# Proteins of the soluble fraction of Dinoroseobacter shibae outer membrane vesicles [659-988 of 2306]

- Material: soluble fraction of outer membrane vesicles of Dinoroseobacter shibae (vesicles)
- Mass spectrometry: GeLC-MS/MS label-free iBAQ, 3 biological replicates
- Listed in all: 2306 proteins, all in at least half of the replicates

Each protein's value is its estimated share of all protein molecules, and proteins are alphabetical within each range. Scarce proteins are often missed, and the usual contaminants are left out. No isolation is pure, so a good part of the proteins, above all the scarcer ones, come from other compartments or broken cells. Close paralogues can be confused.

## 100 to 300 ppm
alr (Alanine racemase); aroC (Chorismate synthase); Dshi_0001 (glutamate synthase, small subunit[Dinoroseobacter shibae DFL-12 DSM 16493]); Dshi_0062 (2-octaprenyl-6-methoxyphenol hydroxylase[Dinoroseobacter shibae DFL-12 DSM 16493]); Dshi_0171 (sirohydrochlorin cobaltochelatase[Dinoroseobacter shibae DFL-12 DSM 16493]); Dshi_0366 (RNA polymerase sigma-E factor[Dinoroseobacter shibae DFL-12 DSM 16493]); Dshi_0652 (Polyketide cyclase/dehydrase); Dshi_0660 (transcriptional regulator[Dinoroseobacter shibae DFL-12 DSM 16493]); Dshi_0680 (phosphoribosylaminoimidazole carboxylase[Dinoroseobacter shibae DFL-12 DSM 16493]); Dshi_0723 (carbamoyl-phosphate synthase L chain[Dinoroseobacter shibae DFL-12 DSM 16493]); Dshi_0788 (nicotinate-nucleotide--[Dinoroseobacter shibae DFL-12 DSM 16493]); Dshi_0826 (malic protein NAD-binding[Dinoroseobacter shibae DFL-12 DSM 16493]).
Dshi_0895 (peptidase S1 and S6 chymotrypsin/Hap[Dinoroseobacter shibae DFL-12 DSM 16493]); Dshi_0908 (transcriptional activator[Dinoroseobacter shibae DFL-12 DSM 16493]); Dshi_1009 (beta-ketoacyl synthase[Dinoroseobacter shibae DFL-12 DSM 16493]); Dshi_1079 (phosphoribosylformylglycinamidine synthase I[Dinoroseobacter shibae DFL-12 DSM 16493]); Dshi_1134 (3-oxoacid CoA-transferase, B subunit[Dinoroseobacter shibae DFL-12 DSM 16493]); Dshi_1168 (aminotransferase class I and II[Dinoroseobacter shibae DFL-12 DSM 16493]); Dshi_1220 (Tripartite tricarboxylate transporter substrate binding protein); Dshi_1258 (short-chain dehydrogenase/reductase SDR[Dinoroseobacter shibae DFL-12 DSM 16493]); Dshi_1333 (DEAD/DEAH box helicase domain protein[Dinoroseobacter shibae DFL-12 DSM 16493]); Dshi_1486 (BCCT transporter[Dinoroseobacter shibae DFL-12 DSM 16493]); Dshi_1523 (soluble aldose sugar dehydrogenase[Dinoroseobacter shibae DFL-12 DSM 16493]); Dshi_1544 (short-chain dehydrogenase/reductase family[Dinoroseobacter shibae DFL-12 DSM 16493]).
Dshi_1619 (L,D-TPase catalytic domain-containing protein); Dshi_1695 (Phytoene synthase); Dshi_1697 (DUF6680 domain-containing protein); Dshi_1839 (glutamine synthetase[Dinoroseobacter shibae DFL-12 DSM 16493]); Dshi_1859 (protein-export membrane protein SecD[Dinoroseobacter shibae DFL-12 DSM 16493]); Dshi_1887 (putative ribonuclease D[Dinoroseobacter shibae DFL-12 DSM 16493]); Dshi_1900 (phosphomannomutase/phosphoglucomutase[Dinoroseobacter shibae DFL-12 DSM 16493]); Dshi_1944 (putative methyltransferase[Dinoroseobacter shibae DFL-12 DSM 16493]); Dshi_1952 (Alpha/beta hydrolase); Dshi_1989 (Uncharacterized protein); Dshi_2005 (putative cytochrome c peroxidase[Dinoroseobacter shibae DFL-12 DSM 16493]); Dshi_2034 (histidinol dehydrogenase[Dinoroseobacter shibae DFL-12 DSM 16493]).
Dshi_2130 (putative colicin V production protein[Dinoroseobacter shibae DFL-12 DSM 16493]); Dshi_2132 (amidophosphoribosyltransferase precursor[Dinoroseobacter shibae DFL-12 DSM 16493]); Dshi_2180 (3-oxoacyl-[acyl-carrier-protein] synthase 2[Dinoroseobacter shibae DFL-12 DSM 16493]); Dshi_2213 (putative UspA domain protein[Dinoroseobacter shibae DFL-12 DSM 16493]); Dshi_2293 (secretion protein[Dinoroseobacter shibae DFL-12 DSM 16493]); Dshi_2387 (carbamoyl-phosphate synthase[Dinoroseobacter shibae DFL-12 DSM 16493]); Dshi_2392 (putative[Dinoroseobacter shibae DFL-12 DSM 16493]); Dshi_2403 (Histidine kinase); Dshi_2470 (UDP-N-acetylmuramoyl-tripeptide--D-alanyl-D-[Dinoroseobacter shibae DFL-12 DSM 16493]); Dshi_2485 (pyruvate carboxylase[Dinoroseobacter shibae DFL-12 DSM 16493]); Dshi_2543 (putative binding protein[Dinoroseobacter shibae DFL-12 DSM 16493]); Dshi_2582 (LAO/AO transport system kinase[Dinoroseobacter shibae DFL-12 DSM 16493]).
Dshi_2603 (oligoendopeptidase[Dinoroseobacter shibae DFL-12 DSM 16493]); Dshi_2653 (putative leucine-responsive regulatory protein[Dinoroseobacter shibae DFL-12 DSM 16493]); Dshi_2674 (two component transcriptional regulator[Dinoroseobacter shibae DFL-12 DSM 16493]); Dshi_2803 (putative 5-nucleotidase[Dinoroseobacter shibae DFL-12 DSM 16493]); Dshi_2884 (dihydrolipoyllysine-residue succinyltransferase[Dinoroseobacter shibae DFL-12 DSM 16493]); Dshi_2944 (Extensin-like C-terminal domain-containing protein); Dshi_2945 (arogenate dehydrogenase[Dinoroseobacter shibae DFL-12 DSM 16493]); Dshi_3059 (diaminopimelate decarboxylase[Dinoroseobacter shibae DFL-12 DSM 16493]); Dshi_3108 (putative protein-disulfide isomerase[Dinoroseobacter shibae DFL-12 DSM 16493]); Dshi_3109 (Uncharacterized protein); Dshi_3251 (flagellar basal-body rod protein FlgF[Dinoroseobacter shibae DFL-12 DSM 16493]); Dshi_3321 (CreA family protein[Dinoroseobacter shibae DFL-12 DSM 16493]).
Dshi_3364 (putative flagellar hook-length control protein[Dinoroseobacter shibae DFL-12 DSM 16493]); Dshi_3365 (flagellar hook capping protein FlgD[Dinoroseobacter shibae DFL-12 DSM 16493]); Dshi_3366 (putative aminoglycoside phosphotransferase[Dinoroseobacter shibae DFL-12 DSM 16493]); Dshi_3409 (cytochrome c-type biogenesis protein CycL[Dinoroseobacter shibae DFL-12 DSM 16493]); Dshi_3417 (Mitochondrial inner membrane protein); Dshi_3420 (glycerol kinase[Dinoroseobacter shibae DFL-12 DSM 16493]); Dshi_3431 (regulatory protein SenC[Dinoroseobacter shibae DFL-12 DSM 16493]); Dshi_3458 (chromosome partitioning protein parB[Dinoroseobacter shibae DFL-12 DSM 16493]); Dshi_3467 (NADP-dependent malic enzyme[Dinoroseobacter shibae DFL-12 DSM 16493]); Dshi_3516 (2-desacetyl-2-hydroxyethyl[Dinoroseobacter shibae DFL-12 DSM 16493]); Dshi_3523 (reaction center protein L chain[Dinoroseobacter shibae DFL-12 DSM 16493]); Dshi_3531 (transcriptional regulator PpsR[Dinoroseobacter shibae DFL-12 DSM 16493]).
Dshi_3549 (glycerophosphoryl diester phosphodiesterase[Dinoroseobacter shibae DFL-12 DSM 16493]); Dshi_3574 (3(2),5-bisphosphate nucleotidase[Dinoroseobacter shibae DFL-12 DSM 16493]); Dshi_3596 (multicopper oxidase[Dinoroseobacter shibae DFL-12 DSM 16493]); Dshi_3864 (sulfotransferase[Dinoroseobacter shibae DFL-12 DSM 16493]); Dshi_3958 (DSBA oxidoreductase[Dinoroseobacter shibae DFL-12 DSM 16493]); Dshi_3979 (type IV secretion system protein VirB5[Dinoroseobacter shibae DFL-12 DSM 16493]); Dshi_4022 (replication protein B[Dinoroseobacter shibae DFL-12 DSM 16493]); Dshi_4160 (light-dependent protochlorophyllide reductase[Dinoroseobacter shibae DFL-12 DSM 16493]); Dshi_4189 (ABC-type nitrate/sulfonate/bicarbonate transport[Dinoroseobacter shibae DFL-12 DSM 16493]); fabH (Beta-ketoacyl-[acyl-carrier-protein] synthase III); ftsQ (Cell division protein FtsQ); groES (Co-chaperonin GroES).
leuC (3-isopropylmalate dehydratase large subunit); metAA (Homoserine O-acetyltransferase); moaA (GTP 3',8-cyclase); murC (UDP-N-acetylmuramate--L-alanine ligase); pcm (Protein-L-isoaspartate O-methyltransferase); pyrE (Orotate phosphoribosyltransferase); rlmN (Dual-specificity RNA methyltransferase RlmN); rph (Ribonuclease PH); tpiA (Triosephosphate isomerase).

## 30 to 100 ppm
argH (Argininosuccinate lyase); bchB (Light-independent protochlorophyllide reductase subunit B); dapA (4-hydroxy-tetrahydrodipicolinate synthase); dapB (4-hydroxy-tetrahydrodipicolinate reductase); dapE (Succinyl-diaminopimelate desuccinylase); Dshi_0034 (ATP-dependent protease La (LON) domain protein[Dinoroseobacter shibae DFL-12 DSM 16493]); Dshi_0036 (exodeoxyribonuclease III[Dinoroseobacter shibae DFL-12 DSM 16493]); Dshi_0060 (aminotransferase class I and II[Dinoroseobacter shibae DFL-12 DSM 16493]); Dshi_0066 (dehydrogenase/reductase[Dinoroseobacter shibae DFL-12 DSM 16493]); Dshi_0067 (enoyl-CoA hydratase/isomerase[Dinoroseobacter shibae DFL-12 DSM 16493]); Dshi_0113 (redoxin[Dinoroseobacter shibae DFL-12 DSM 16493]); Dshi_0114 (pyridine nucleotide-disulphide oxidoreductase[Dinoroseobacter shibae DFL-12 DSM 16493]); Dshi_0117 (methionine aminopeptidase, type I[Dinoroseobacter shibae DFL-12 DSM 16493]); Dshi_0119 (molybdenum cofactor biosynthesis protein MogA[Dinoroseobacter shibae DFL-12 DSM 16493]); Dshi_0122 (OmpA/MotB domain protein[Dinoroseobacter shibae DFL-12 DSM 16493]); Dshi_0132 (folylpolyglutamate synthase[Dinoroseobacter shibae DFL-12 DSM 16493]); Dshi_0157 (cob(I)alamin adenosyltransferase[Dinoroseobacter shibae DFL-12 DSM 16493]); Dshi_0160 (cobalamin biosynthesis protein CobW[Dinoroseobacter shibae DFL-12 DSM 16493]); Dshi_0179 (peptide deformylase[Dinoroseobacter shibae DFL-12 DSM 16493]); Dshi_0218 (putative ATP--cobalamin adenosyltransferase[Dinoroseobacter shibae DFL-12 DSM 16493]); Dshi_0221 (DNA topoisomerase IV, A subunit[Dinoroseobacter shibae DFL-12 DSM 16493]); Dshi_0228 (pyruvate kinase[Dinoroseobacter shibae DFL-12 DSM 16493]); Dshi_0280 (Lipoprotein); Dshi_0306 (adenylate kinase[Dinoroseobacter shibae DFL-12 DSM 16493]); Dshi_0317 (ATP12 chaperone protein[Dinoroseobacter shibae DFL-12 DSM 16493]).
Dshi_0326 (GTP-binding protein[Dinoroseobacter shibae DFL-12 DSM 16493]); Dshi_0347 (cob(II)yrinic acid a,c-diamide reductase[Dinoroseobacter shibae DFL-12 DSM 16493]); Dshi_0377 (Uncharacterized protein); Dshi_0412 (beta-Ig-H3/fasciclin[Dinoroseobacter shibae DFL-12 DSM 16493]); Dshi_0478 (extracellular solute-binding protein family 3[Dinoroseobacter shibae DFL-12 DSM 16493]); Dshi_0483 (Leucine-binding protein domain-containing protein); Dshi_0484 (40-residue YVTN family beta-propeller repeat[Dinoroseobacter shibae DFL-12 DSM 16493]); Dshi_0552 (sugar isomerase[Dinoroseobacter shibae DFL-12 DSM 16493]); Dshi_0594 (rod shape-determining protein MreC[Dinoroseobacter shibae DFL-12 DSM 16493]); Dshi_0612 (beta-lactamase domain protein[Dinoroseobacter shibae DFL-12 DSM 16493]); Dshi_0615 (orotidine 5-phosphate decarboxylase[Dinoroseobacter shibae DFL-12 DSM 16493]); Dshi_0726 (methylmalonyl-CoA mutase, large subunit[Dinoroseobacter shibae DFL-12 DSM 16493]); Dshi_0740 (polyphosphate kinase[Dinoroseobacter shibae DFL-12 DSM 16493]); Dshi_0749 (DNA topoisomerase IV, B subunit[Dinoroseobacter shibae DFL-12 DSM 16493]); Dshi_0751 (protein of unknown function DUF344[Dinoroseobacter shibae DFL-12 DSM 16493]); Dshi_0771 (DoxX family protein[Dinoroseobacter shibae DFL-12 DSM 16493]); Dshi_0783 (helicase domain protein[Dinoroseobacter shibae DFL-12 DSM 16493]); Dshi_0832 (Peptidase M48 Ste24p); Dshi_0865 (aldehyde oxidase and xanthine dehydrogenase[Dinoroseobacter shibae DFL-12 DSM 16493]); Dshi_0885 (oligopeptide/dipeptide ABC transporter[Dinoroseobacter shibae DFL-12 DSM 16493]); Dshi_0898 (Virulence factor); Dshi_0907 (ABC transporter related[Dinoroseobacter shibae DFL-12 DSM 16493]); Dshi_0936 (sulfatase[Dinoroseobacter shibae DFL-12 DSM 16493]); Dshi_0937 (Uncharacterized protein); Dshi_1010 (beta-hydroxyacyl-(acyl-carrier-protein)[Dinoroseobacter shibae DFL-12 DSM 16493]).
Dshi_1029 (phosphoribosylanthranilate isomerase[Dinoroseobacter shibae DFL-12 DSM 16493]); Dshi_1078 (alcohol dehydrogenase zinc-binding domain[Dinoroseobacter shibae DFL-12 DSM 16493]); Dshi_1081 (two component[Dinoroseobacter shibae DFL-12 DSM 16493]); Dshi_1105 (holliday junction DNA helicase RuvB[Dinoroseobacter shibae DFL-12 DSM 16493]); Dshi_1107 (Pol-Pal system-associated acyl-CoA thioesterase[Dinoroseobacter shibae DFL-12 DSM 16493]); Dshi_1137 (DNA topoisomerase I[Dinoroseobacter shibae DFL-12 DSM 16493]); Dshi_1145 (SURF1-like protein); Dshi_1156 (transcriptional regulator[Dinoroseobacter shibae DFL-12 DSM 16493]); Dshi_1164 (Ancillary SecYEG translocon subunit/Cell division coordinator CpoB TPR domain-containing protein); Dshi_1172 (peptide chain release factor 2[Dinoroseobacter shibae DFL-12 DSM 16493]); Dshi_1178 (alkyl hydroperoxide reductase/ Thiol specific[Dinoroseobacter shibae DFL-12 DSM 16493]); Dshi_1181 (peptidase M20[Dinoroseobacter shibae DFL-12 DSM 16493]); Dshi_1201 (tetratricopeptide TPR_2 repeat protein[Dinoroseobacter shibae DFL-12 DSM 16493]); Dshi_1234 (NAD(P)(+) transhydrogenase[Dinoroseobacter shibae DFL-12 DSM 16493]); Dshi_1263 (efflux transporter[Dinoroseobacter shibae DFL-12 DSM 16493]); Dshi_1288 (amidohydrolase[Dinoroseobacter shibae DFL-12 DSM 16493]); Dshi_1295 (HAD-superfamily hydrolase[Dinoroseobacter shibae DFL-12 DSM 16493]); Dshi_1316 (NADH-quinone oxidoreductase, F subunit[Dinoroseobacter shibae DFL-12 DSM 16493]); Dshi_1332 (beta-lactamase domain protein[Dinoroseobacter shibae DFL-12 DSM 16493]); Dshi_1336 (peptide chain release factor 3[Dinoroseobacter shibae DFL-12 DSM 16493]); Dshi_1338 (UspA domain protein[Dinoroseobacter shibae DFL-12 DSM 16493]); Dshi_1380 (FAD linked oxidase domain protein[Dinoroseobacter shibae DFL-12 DSM 16493]); Dshi_1391 (mammalian cell entry related domain protein[Dinoroseobacter shibae DFL-12 DSM 16493]); Dshi_1444 (TRAP transporter[Dinoroseobacter shibae DFL-12 DSM 16493]); Dshi_1521 (putative high-affinity branched-chain amino acid[Dinoroseobacter shibae DFL-12 DSM 16493]).
Dshi_1543 (PNPLA domain-containing protein); Dshi_1552 (3-oxo-tetronate kinase); Dshi_1572 (nitrogen assimilation regulator receiver[Dinoroseobacter shibae DFL-12 DSM 16493]); Dshi_1608 (3-dehydroquinate synthase[Dinoroseobacter shibae DFL-12 DSM 16493]); Dshi_1631 (sufB[Dinoroseobacter shibae DFL-12 DSM 16493]); Dshi_1660 (transcriptional regulator[Dinoroseobacter shibae DFL-12 DSM 16493]); Dshi_1696 (alpha-IPM synthetase/homocitrate synthase family[Dinoroseobacter shibae DFL-12 DSM 16493]); Dshi_1710 (putative monothiol glutaredoxin[Dinoroseobacter shibae DFL-12 DSM 16493]); Dshi_1726 (beta-hexosamidase[Dinoroseobacter shibae DFL-12 DSM 16493]); Dshi_1729 (putative deoxyguanosinetriphosphate[Dinoroseobacter shibae DFL-12 DSM 16493]); Dshi_1734 (DUF1499 domain-containing protein); Dshi_1736 (putative cell division protein ZapA[Dinoroseobacter shibae DFL-12 DSM 16493]); Dshi_1740 (glyceraldehyde-3-phosphate dehydrogenase[Dinoroseobacter shibae DFL-12 DSM 16493]); Dshi_1753 (enoyl-CoA hydratase[Dinoroseobacter shibae DFL-12 DSM 16493]); Dshi_1763 (HTH-type transcriptional regulator[Dinoroseobacter shibae DFL-12 DSM 16493]); Dshi_1771 (SAM-dependent methyltransferase); Dshi_1772 (PIN domain-containing protein); Dshi_1781 (acetolactate synthase isozyme 3 small subunit[Dinoroseobacter shibae DFL-12 DSM 16493]); Dshi_1794 (aminotransferase[Dinoroseobacter shibae DFL-12 DSM 16493]); Dshi_1796 (anthranilate synthase component 1[Dinoroseobacter shibae DFL-12 DSM 16493]); Dshi_1802 (molybdopterin biosynthesis protein[Dinoroseobacter shibae DFL-12 DSM 16493]); Dshi_1807 (putative universal stress protein[Dinoroseobacter shibae DFL-12 DSM 16493]); Dshi_1840 (Serine aminopeptidase S33 domain-containing protein); Dshi_1883 (putative clpA/clpB family protein[Dinoroseobacter shibae DFL-12 DSM 16493]); Dshi_1919 (Protein NO VEIN C-terminal domain-containing protein).
Dshi_1924 (putative TRAP transporter solute receptor[Dinoroseobacter shibae DFL-12 DSM 16493]); Dshi_1932 (putative glutathione S-transferase family[Dinoroseobacter shibae DFL-12 DSM 16493]); Dshi_1933 (isoleucyl-tRNA synthetase[Dinoroseobacter shibae DFL-12 DSM 16493]); Dshi_1950 (Sulfotransferase domain-containing protein); Dshi_1967 (dihydrolipoyllysine-residue acetyltransferase[Dinoroseobacter shibae DFL-12 DSM 16493]); Dshi_1971 (putative TRAP-transporter extracellular[Dinoroseobacter shibae DFL-12 DSM 16493]); Dshi_2010 (phosphonates import ATP-binding protein[Dinoroseobacter shibae DFL-12 DSM 16493]); Dshi_2048 (Mce/MlaD domain-containing protein); Dshi_2067 (sulfate transporter[Dinoroseobacter shibae DFL-12 DSM 16493]); Dshi_2075 (DUF302 domain-containing protein); Dshi_2083 (Thioesterase domain-containing protein); Dshi_2092 (CAF17 C-terminal domain-containing protein); Dshi_2129 (putative DNA repair protein RadA[Dinoroseobacter shibae DFL-12 DSM 16493]); Dshi_2146 (Uncharacterized protein); Dshi_2154 (putative peptidyl-prolyl cis-trans isomerase[Dinoroseobacter shibae DFL-12 DSM 16493]); Dshi_2160 (dihydrolipoyllysine-residue acetyltransferase[Dinoroseobacter shibae DFL-12 DSM 16493]); Dshi_2185 (Lipid/polyisoprenoid-binding YceI-like domain-containing protein); Dshi_2221 (putative amino acid ABC transporter[Dinoroseobacter shibae DFL-12 DSM 16493]); Dshi_2274 (fructose-1,6-bisphosphatase class II[Dinoroseobacter shibae DFL-12 DSM 16493]); Dshi_2313 (aminoacyl-tRNA synthetase[Dinoroseobacter shibae DFL-12 DSM 16493]); Dshi_2317 (cyclopropane-fatty-acyl-phospholipid synthase[Dinoroseobacter shibae DFL-12 DSM 16493]); Dshi_2334 (fumarate hydratase class II[Dinoroseobacter shibae DFL-12 DSM 16493]); Dshi_2340 (ribonuclease[Dinoroseobacter shibae DFL-12 DSM 16493]); Dshi_2375 (VWFA domain-containing protein); Dshi_2423 (UDP-N-acetylglucosamine--N-acetylmuramyl-[Dinoroseobacter shibae DFL-12 DSM 16493]).
Dshi_2424 (putative cell division protein ftsW[Dinoroseobacter shibae DFL-12 DSM 16493]); Dshi_2425 (Hemolysin-type calcium-binding region); Dshi_2426 (Peptidase S8/S53 domain-containing protein); Dshi_2450 (Transporter); Dshi_2472 (peptidoglycan synthetase ftsI precursor[Dinoroseobacter shibae DFL-12 DSM 16493]); Dshi_2637 (putative anaerobic magnesium-protoporphyrin IX[Dinoroseobacter shibae DFL-12 DSM 16493]); Dshi_2657 (Acyloxyacyl hydrolase); Dshi_2670 (ABC transporter[Dinoroseobacter shibae DFL-12 DSM 16493]); Dshi_2672 (Cytochrome c domain-containing protein); Dshi_2678 (ABC transporter[Dinoroseobacter shibae DFL-12 DSM 16493]); Dshi_2737 (glutathione reductase[Dinoroseobacter shibae DFL-12 DSM 16493]); Dshi_2762 (Probable transcriptional regulatory protein Dshi_2762); Dshi_2776 (putative alcohol dehydrogenase[Dinoroseobacter shibae DFL-12 DSM 16493]); Dshi_2831 (conserved hypothetical protein[Dinoroseobacter shibae DFL-12 DSM 16493]); Dshi_2840 (peptidase M22[Dinoroseobacter shibae DFL-12 DSM 16493]); Dshi_2843 (ribose import ATP-binding protein[Dinoroseobacter shibae DFL-12 DSM 16493]); Dshi_2864 (Polysaccharide pyruvyl transferase domain-containing protein); Dshi_2874 (putative citrate lyase subunit beta[Dinoroseobacter shibae DFL-12 DSM 16493]); Dshi_2891 (short chain dehydrogenase/reductase[Dinoroseobacter shibae DFL-12 DSM 16493]); Dshi_2893 (Peptidase S1 domain-containing protein); Dshi_2909 (DNA polymerase I[Dinoroseobacter shibae DFL-12 DSM 16493]); Dshi_2925 (putative Haloacid dehalogenase-like hydrolase[Dinoroseobacter shibae DFL-12 DSM 16493]); Dshi_2949 (putative Vitamin B12-dependent ribonucleotide[Dinoroseobacter shibae DFL-12 DSM 16493]); Dshi_2954 (Class II Histidinyl-tRNA synthetase (HisRS)-like catalytic core domain-containing protein); Dshi_2979 (putative bifunctional adenosylcobalamin[Dinoroseobacter shibae DFL-12 DSM 16493]).
Dshi_2999 (long-chain-fatty-acid--CoA ligase[Dinoroseobacter shibae DFL-12 DSM 16493]); Dshi_3016 (deoxyribose-phosphate aldolase[Dinoroseobacter shibae DFL-12 DSM 16493]); Dshi_3018 (protein of unknown function DUF1523[Dinoroseobacter shibae DFL-12 DSM 16493]); Dshi_3021 (gamma-glutamyl-gamma-aminobutyraldehyde[Dinoroseobacter shibae DFL-12 DSM 16493]); Dshi_3033 (ribosomal RNA small subunit methyltransferase B[Dinoroseobacter shibae DFL-12 DSM 16493]); Dshi_3072 (octaprenyl-diphosphate synthase[Dinoroseobacter shibae DFL-12 DSM 16493]); Dshi_3150 (D-alanine aminotransferase[Dinoroseobacter shibae DFL-12 DSM 16493]); Dshi_3162 (cytochrome c-type protein NapB[Dinoroseobacter shibae DFL-12 DSM 16493]); Dshi_3194 (nitrous-oxide reductase[Dinoroseobacter shibae DFL-12 DSM 16493]); Dshi_3242 (protein of unknown function DUF404[Dinoroseobacter shibae DFL-12 DSM 16493]); Dshi_3243 (protein of unknown function DUF403[Dinoroseobacter shibae DFL-12 DSM 16493]); Dshi_3253 (flagellar basal body P-ring biosynthesis protein[Dinoroseobacter shibae DFL-12 DSM 16493]); Dshi_3259 (Uncharacterized protein); Dshi_3289 (AMP nucleosidase[Dinoroseobacter shibae DFL-12 DSM 16493]); Dshi_3294 (1-deoxy-D-xylulose-5-phosphate synthase[Dinoroseobacter shibae DFL-12 DSM 16493]); Dshi_3295 (geranyltranstransferase[Dinoroseobacter shibae DFL-12 DSM 16493]); Dshi_3296 (exodeoxyribonuclease 7 small subunit[Dinoroseobacter shibae DFL-12 DSM 16493]); Dshi_3297 (histone deacetylase family protein[Dinoroseobacter shibae DFL-12 DSM 16493]); Dshi_3308 (glutathione S-transferase[Dinoroseobacter shibae DFL-12 DSM 16493]); Dshi_3310 (patatin-like phospholipase[Dinoroseobacter shibae DFL-12 DSM 16493]); Dshi_3331 (beta-ketothiolase[Dinoroseobacter shibae DFL-12 DSM 16493]); Dshi_3351 (putative membrane protein of unknown function[Dinoroseobacter shibae DFL-12 DSM 16493]); Dshi_3382 (protein of unknown function DUF490[Dinoroseobacter shibae DFL-12 DSM 16493]); Dshi_3389 (ATPase involved in chromosome partitioning[Dinoroseobacter shibae DFL-12 DSM 16493]); Dshi_3410 (thiol:disulfide interchange protein DsbE[Dinoroseobacter shibae DFL-12 DSM 16493]).
Dshi_3419 (amidase[Dinoroseobacter shibae DFL-12 DSM 16493]); Dshi_3421 (subtilisin DY[Dinoroseobacter shibae DFL-12 DSM 16493]); Dshi_3480 (transcriptional regulator ModE[Dinoroseobacter shibae DFL-12 DSM 16493]); Dshi_3487 (33 kDa chaperonin[Dinoroseobacter shibae DFL-12 DSM 16493]); Dshi_3488 (NUDIX hydrolase[Dinoroseobacter shibae DFL-12 DSM 16493]); Dshi_3501 (spheroidene monooxygenase[Dinoroseobacter shibae DFL-12 DSM 16493]); Dshi_3508 (phytoene dehydrogenase[Dinoroseobacter shibae DFL-12 DSM 16493]); Dshi_3514 (geranylgeranyl pyrophosphate synthetase[Dinoroseobacter shibae DFL-12 DSM 16493]); Dshi_3519 (bacteriachlorophyllide reductase iron protein[Dinoroseobacter shibae DFL-12 DSM 16493]); Dshi_3528 (geranylgeranyl reductase[Dinoroseobacter shibae DFL-12 DSM 16493]); Dshi_3551 (proline iminopeptidase[Dinoroseobacter shibae DFL-12 DSM 16493]); Dshi_3555 (Sodium symporter small subunit domain-containing protein); Dshi_3583 (SSU ribosomal protein S30P / sigma 54 modulation[Dinoroseobacter shibae DFL-12 DSM 16493]); Dshi_3588 (arabinose-5-phosphate isomerase[Dinoroseobacter shibae DFL-12 DSM 16493]); Dshi_3644 (type IV secretion system protein VirB5[Dinoroseobacter shibae DFL-12 DSM 16493]); Dshi_3744 (replication protein B[Dinoroseobacter shibae DFL-12 DSM 16493]); Dshi_3745 (replication protein A[Dinoroseobacter shibae DFL-12 DSM 16493]); Dshi_3752 (protein of unknown function DUF1403[Dinoroseobacter shibae DFL-12 DSM 16493]); Dshi_3755 (filamentation induced by cAMP protein Fic[Dinoroseobacter shibae DFL-12 DSM 16493]); Dshi_3765 (protein of unknown function DUF411[Dinoroseobacter shibae DFL-12 DSM 16493]); Dshi_3798 (putative NADH:ubiquinone oxidoreductase complex[Dinoroseobacter shibae DFL-12 DSM 16493]); Dshi_3820 (phenylacetate-CoA oxygenase[Dinoroseobacter shibae DFL-12 DSM 16493]); Dshi_3856 (partitioning protein ParB[Dinoroseobacter shibae DFL-12 DSM 16493]); Dshi_3861 (UDP-glucose 6-dehydrogenase[Dinoroseobacter shibae DFL-12 DSM 16493]); Dshi_3980 (VirB8 family protein[Dinoroseobacter shibae DFL-12 DSM 16493]).
Dshi_3993 (Uncharacterized protein); Dshi_4023 (replication protein A[Dinoroseobacter shibae DFL-12 DSM 16493]); Dshi_4140 (sulfotransferase[Dinoroseobacter shibae DFL-12 DSM 16493]); Dshi_4144 (transferase hexapeptide repeat containing[Dinoroseobacter shibae DFL-12 DSM 16493]); Dshi_4146 (mannose-1-phosphate[Dinoroseobacter shibae DFL-12 DSM 16493]); Dshi_4150 (Sulfotransferase family protein); Dshi_4157 (flavin-containing monooxygenase, putative[Dinoroseobacter shibae DFL-12 DSM 16493]); Dshi_4177 (acetamidase/formamidase[Dinoroseobacter shibae DFL-12 DSM 16493]); Dshi_4191 (TRAP transporter - DctP subunit (precursor)[Dinoroseobacter shibae DFL-12 DSM 16493]); frr (Ribosome-recycling factor); glmM (Phosphoglucosamine mutase); gltX1 (Glutamate--tRNA ligase 1); glyS (Glycine--tRNA ligase beta subunit); hisF (Imidazole glycerol phosphate synthase subunit HisF); idi (Isopentenyl-diphosphate Delta-isomerase); ihfA (Integration host factor subunit alpha); ilvC (Ketol-acid reductoisomerase (NADP(+))); ispH (4-hydroxy-3-methylbut-2-enyl diphosphate reductase); metG (Methionine--tRNA ligase); moaC (Cyclic pyranopterin monophosphate synthase); obg (GTPase Obg); pheS (Phenylalanine--tRNA ligase alpha subunit); plsX (Phosphate acyltransferase); proB (Glutamate 5-kinase); pth (Peptidyl-tRNA hydrolase).
pyrG (CTP synthase); rplM (Large ribosomal subunit protein uL13); rplT (Large ribosomal subunit protein bL20); rplW (Large ribosomal subunit protein uL23); rpmA (Large ribosomal subunit protein bL27); rsmH (Ribosomal RNA small subunit methyltransferase H); ruvA (Holliday junction branch migration complex subunit RuvA); sfsA (Sugar fermentation stimulation protein homolog); surE (5'-nucleotidase SurE); trpD (Anthranilate phosphoribosyltransferase); truB (tRNA pseudouridine synthase B); ydiU (Protein nucleotidyltransferase YdiU).